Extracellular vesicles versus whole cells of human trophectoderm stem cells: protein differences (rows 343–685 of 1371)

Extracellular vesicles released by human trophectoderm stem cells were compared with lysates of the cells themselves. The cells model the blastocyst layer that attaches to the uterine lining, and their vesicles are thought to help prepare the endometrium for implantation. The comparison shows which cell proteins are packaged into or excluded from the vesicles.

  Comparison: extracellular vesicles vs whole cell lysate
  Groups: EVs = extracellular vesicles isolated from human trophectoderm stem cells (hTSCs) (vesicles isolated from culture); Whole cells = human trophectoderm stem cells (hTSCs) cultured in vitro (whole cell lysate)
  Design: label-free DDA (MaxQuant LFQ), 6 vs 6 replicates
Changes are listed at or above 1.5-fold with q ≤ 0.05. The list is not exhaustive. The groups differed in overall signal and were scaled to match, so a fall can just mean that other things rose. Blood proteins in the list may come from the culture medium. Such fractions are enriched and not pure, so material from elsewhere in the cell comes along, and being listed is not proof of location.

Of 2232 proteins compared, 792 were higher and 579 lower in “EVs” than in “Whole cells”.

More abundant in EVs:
gene,fold,q
RALA,14-fold,7e-09
MYO1B,14-fold,2e-12
AIDA,14-fold,3e-10
TNFRSF10B,14-fold,1e-11
NIBAN1,14-fold,4e-08
HLA-A,14-fold,2e-13
PVR,14-fold,2e-06
MAP4K4,14-fold,8e-09
PIP5K1A,14-fold,5e-07
ADAM17,14-fold,9e-07
EMP3,14-fold,0.02
NECTIN3,13-fold,4e-09
LAMA4,13-fold,2e-07
PHLDA2,13-fold,7e-09
ATP1B1,13-fold,7e-09
ANGPTL4,12-fold,0.0001
CD47,12-fold,3e-12
EGFR,12-fold,2e-12
EHD2,12-fold,2e-12
GNAI3,12-fold,1e-13
ABCC4,12-fold,4e-09
ANO6,12-fold,3e-06
KIRREL1,12-fold,4e-07
SLC12A7,12-fold,4e-07
ITGB1,12-fold,3e-14
GNAI1,12-fold,3e-11
SLC16A3,11-fold,2e-07
COL6A3,11-fold,2e-12
RAB13,11-fold,9e-12
STXBP1,11-fold,1e-08
SLC38A2,11-fold,2e-13
CTNNB1,11-fold,4e-13
CDC42BPA,11-fold,6e-05
ITGB3,11-fold,1e-11
PI4KA,11-fold,6e-09
ATP1A1,11-fold,5e-14
PAPPA,10-fold,2e-06
CAB39,10-fold,2e-08
RAP1B/RAP1BL,10-fold,2e-11
RAB27B,10-fold,5e-11
PLAU,10-fold,5e-08
KIF23,9.9-fold,2e-07
CD109,9.8-fold,6e-09
CTNNA1,9.8-fold,1e-13
GIPC1,9.8-fold,1e-08
ACSL4,9.7-fold,8e-13
GNB2,9.7-fold,2e-07
RAB31,9.6-fold,7e-07
MARCKSL1,9.6-fold,2e-11
RHOA,9.3-fold,3e-07
CEMIP2,9.2-fold,6e-11
NCSTN,9.2-fold,3e-11
GJA1,9.2-fold,2e-09
SLC4A4,9-fold,3e-11
CHP1,9-fold,5e-10
EHD3,8.9-fold,5e-09
YKT6,8.7-fold,1e-06
NCS1,8.7-fold,1e-07
LGALS3BP,8.6-fold,2e-11
HLA-B,8.4-fold,1e-07
TGFBR1,8.4-fold,7e-07
LOXL2,8.3-fold,2e-05
MEAK7,8.2-fold,3e-11
CD99,8.1-fold,8e-07
RAB8A,8-fold,9e-13
CDH2,7.8-fold,4e-07
RACGAP1,7.8-fold,2e-07
SMURF2,7.7-fold,1e-07
VPS37B,7.7-fold,8e-07
ARF6,7.7-fold,2e-09
SLC7A5,7.6-fold,9e-05
DCBLD2,7.6-fold,1e-09
BCAM,7.5-fold,2e-07
RIPOR1,7.1-fold,6e-07
PEF1,7.1-fold,6e-05
DSG2,7.1-fold,3e-12
RAB34,7.1-fold,4e-10
SLC1A1,7-fold,2e-06
AGRN,7-fold,4e-08
IGFBP7,6.9-fold,4e-05
PARD3,6.7-fold,2e-07
RND3,6.7-fold,6e-07
PRKAB1,6.6-fold,5e-07
EHD4,6.6-fold,1e-10
STX4,6.5-fold,2e-07
PLCB3,6.5-fold,3e-10
LRRC8A,6.4-fold,2e-08
COL18A1,6.3-fold,1e-06
SBF1,6.3-fold,2e-06
NID2,6.3-fold,4e-07
SEMA3C,6.2-fold,0.006
ADD3,6.1-fold,1e-07
CEMIP,6.1-fold,3e-06
RHOG,6.1-fold,8e-10
TRIO,6-fold,2e-08
NDRG1,6-fold,2e-08
FERMT2,5.9-fold,4e-11
EHD1,5.8-fold,2e-12
BAIAP2,5.8-fold,8e-07
MARCKS,5.6-fold,3e-11
CD44,5.5-fold,3e-10
TRAF7,5.5-fold,1e-06
MYADM,5.4-fold,3e-10
MSN,5.4-fold,3e-11
MINK1,5.4-fold,4e-05
ADAMTS1,5.4-fold,0.0001
SCARB1,5.3-fold,2e-06
RDX,5.3-fold,2e-09
HSP90AB2P,5.3-fold,0.0007
MARK3,5.3-fold,1e-06
SLK,5.3-fold,1e-07
FAS,5.2-fold,0.0001
ANTXR1,5.2-fold,2e-06
ITCH,5.2-fold,7e-08
EXOC5,5.1-fold,0.0006
HLA-C,5.1-fold,7e-06
STXBP2,5.1-fold,1e-05
GPRC5A,5.1-fold,4e-10
RAC1,5.1-fold,2e-07
ANTXR2,5.1-fold,1e-08
CLIC4,5-fold,9e-10
PDCD6,5-fold,8e-07
AXL,5-fold,2e-10
SDCBP,5-fold,3e-10
ADAM10,4.9-fold,2e-05
TNS1,4.8-fold,0.0002
CUL5,4.8-fold,1e-08
PDCD10,4.8-fold,7e-09
EZR,4.8-fold,1e-09
PALS1,4.8-fold,5e-07
IQGAP3,4.7-fold,7e-06
RAB5C,4.7-fold,2e-09
ECE1,4.7-fold,6e-10
STK24,4.7-fold,7e-11
RAB5B,4.6-fold,8e-10
PIP4K2A,4.6-fold,7e-06
IL6ST,4.6-fold,3e-10
CYFIP1,4.6-fold,2e-11

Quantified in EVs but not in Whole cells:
symbol,replicates detected
DLG3,6/6
TULP3,5/6
KRAS,6/6
TEK,6/6
KIDINS220,6/6
CTDSP1,6/6
ADCY6,6/6
RGS17,5/6
MVB12A,6/6
ATP8B2,6/6
NPR2,6/6
ADAM9,5/6
FERMT1,5/6
LRRC8C,6/6
STXBP6,5/6
CNNM4,6/6
NHERF2,6/6
PLCB1,6/6
UBE2L6,6/6
ARL6,5/6
RAP2A,5/6
PLXND1,5/6
AIFM2,6/6
WDR48,6/6
ADCY3,5/6
AMIGO2,6/6
SLC19A1,5/6
TNFRSF10A,6/6
COL8A1,5/6
LIFR,6/6
FMNL3,6/6
SLC8A1,5/6
STRA6,5/6
SPPL2B,6/6
RHBDF2,5/6
DIP2C,5/6
FMNL1,6/6
ITGA8,5/6
JAK2,6/6
FARP2,6/6
TNFRSF1A,6/6
FZD6,5/6
TBC1D10A,6/6
PLD2,5/6
PTPRE,6/6
MAPKAP1,6/6
USP46/USP12,6/6
EPB41L1,5/6
SULF2,5/6
FIBP,5/6
SLC43A3,5/6
FN3KRP,5/6
PODN,5/6
ARHGAP5,5/6
SHISA4,5/6
PROCR,5/6
GUK1,5/6
IL10RB,5/6
STK39,5/6
ALDH3B1/ALDH3B2,5/6
STK11,6/6
ROR2,5/6
F11R,5/6
CNNM3,5/6
PMVK,6/6
ENOPH1,5/6
RALGPS2,5/6

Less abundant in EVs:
symbol,fold,q
SCFD1,4-fold,2e-07
TALDO1,4-fold,1e-08
ALDH2,4-fold,2e-09
SDF4,4-fold,3e-05
CPOX,4-fold,7e-07
EIF3J,3.9-fold,5e-06
ATP5F1B,3.9-fold,7e-09
RPL13,3.9-fold,9e-09
SFXN3,3.9-fold,1e-06
TRAP1,3.8-fold,7e-07
RER1,3.8-fold,3e-06
MACROH2A1,3.8-fold,3e-05
PALLD,3.8-fold,7e-07
GMPS,3.7-fold,0.0002
MAP1A,3.7-fold,8e-10
ECI1,3.7-fold,7e-06
IGF2R,3.7-fold,5e-07
ACADVL,3.6-fold,2e-05
HADHA,3.6-fold,3e-08
HEXB,3.6-fold,7e-09
RRM2,3.6-fold,1e-08
GK/GK3,3.6-fold,0.0002
SEC22B,3.6-fold,4e-09
SLC25A11,3.6-fold,0.002
ATP5F1A,3.6-fold,6e-10
HNRNPF,3.6-fold,1e-05
VAPB,3.6-fold,5e-06
COX7A2,3.5-fold,0.001
ECHS1,3.5-fold,5e-07
JPT2,3.5-fold,3e-07
HNRNPA1/HNRNPA1L2/HNRNPA1L3,3.5-fold,0.0007
RPL22,3.5-fold,2e-07
UBE2I,3.5-fold,1e-05
GLB1,3.4-fold,1e-05
SHMT2,3.4-fold,1e-06
NDUFA8,3.4-fold,8e-08
ATAD3A,3.4-fold,3e-07
HSD17B10,3.4-fold,3e-08
UBQLN1,3.3-fold,3e-06
TPP1,3.3-fold,0.002
ARFGAP1,3.3-fold,1e-06
CPT1A,3.3-fold,4e-06
NOMO3/NOMO2,3.3-fold,9e-07
ATP5F1C,3.3-fold,9e-08
ECI2,3.3-fold,2e-05
ETFA,3.3-fold,6e-09
RPL23A,3.2-fold,3e-06
TPM3,3.2-fold,5e-10
DLST,3.2-fold,3e-09
HSPA9,3.2-fold,2e-09
OXCT1,3.2-fold,8e-05
NDUFB9,3.2-fold,2e-06
CAST,3.2-fold,3e-06
RPL19,3.2-fold,6e-07
PDLIM1,3.2-fold,3e-10
EIF4B,3.2-fold,8e-05
PCNA,3.1-fold,5e-09
RPL32,3.1-fold,9e-07
DNAJC9,3.1-fold,5e-06
UFM1,3.1-fold,4e-05
TMED2,3.1-fold,0.0003
DECR1,3.1-fold,6e-07
LSM4,3.1-fold,5e-05
HDLBP,3.1-fold,3e-10
SRPRB,3.1-fold,3e-06
RPS21,3.1-fold,5e-05
CACYBP,3-fold,7e-09
ERLIN1,3-fold,1e-05
COL1A2,3-fold,8e-07
RPS27L,3-fold,7e-08
SDHB,3-fold,0.0002
PDLIM5,3-fold,6e-08
SEC31A,3-fold,4e-08
RPL27,3-fold,1e-08
STT3A,3-fold,3e-06
IKBIP,2.9-fold,2e-06
TSFM,2.9-fold,0.0002
NMT1,2.9-fold,9e-06
H4C1,2.9-fold,3e-05
COPG1,2.9-fold,1e-09
SPATS2L,2.9-fold,3e-08
HIBADH,2.9-fold,0.0002
ERAP2,2.9-fold,0.0009
TMEM263,2.9-fold,9e-05
MANF,2.9-fold,3e-06
ABHD16A,2.9-fold,0.003
CYCS,2.9-fold,0.0002
MX1,2.9-fold,8e-05
SMC4,2.8-fold,8e-05
SLC25A1,2.8-fold,0.0004
ZYX,2.8-fold,2e-07
HK1,2.8-fold,4e-06
SNRPN/SNRPB,2.8-fold,2e-05
TOMM22,2.8-fold,4e-08
SCCPDH,2.8-fold,5e-07
SRP9,2.8-fold,5e-07
DAD1,2.8-fold,9e-08
LARP1,2.8-fold,9e-07
SLC25A13,2.8-fold,8e-05
SEC61G,2.8-fold,5e-06
RPS15A,2.8-fold,3e-08
IFIT3,2.8-fold,0.0002
FUBP3,2.8-fold,2e-05
PHB1,2.8-fold,6e-09
PMPCB,2.8-fold,0.0002
CAPRIN1,2.8-fold,3e-07
RCN2,2.7-fold,4e-05
CKAP4,2.7-fold,1e-08
TOMM70,2.7-fold,9e-06
GOT2,2.7-fold,9e-09
TMED4,2.7-fold,2e-05
DNM1L,2.7-fold,2e-07
RPS25,2.7-fold,1e-07
GLG1,2.7-fold,9e-06
CAT,2.7-fold,0.01
RPS17,2.7-fold,1e-06
CTSB,2.7-fold,2e-06
AP3S1,2.7-fold,9e-05
P3H4,2.7-fold,7e-05
RPLP2,2.7-fold,7e-09
CS,2.7-fold,1e-06
CHORDC1,2.7-fold,3e-05
SLC25A5,2.7-fold,2e-06
PDIA5,2.7-fold,1e-05
NDUFA9,2.6-fold,0.0003
AIMP1,2.6-fold,8e-07
COX4I1,2.6-fold,0.004
HSPD1,2.6-fold,1e-08
CTTN,2.6-fold,1e-09
IDH2,2.6-fold,2e-05
SYAP1,2.6-fold,0.0008
NUCB2,2.6-fold,3e-05
MAPRE1,2.6-fold,4e-06
EIF2A,2.6-fold,3e-06
ARCN1,2.6-fold,3e-08
RPS20,2.6-fold,0.0002
UCHL5,2.6-fold,2e-06
NDUFS3,2.6-fold,6e-07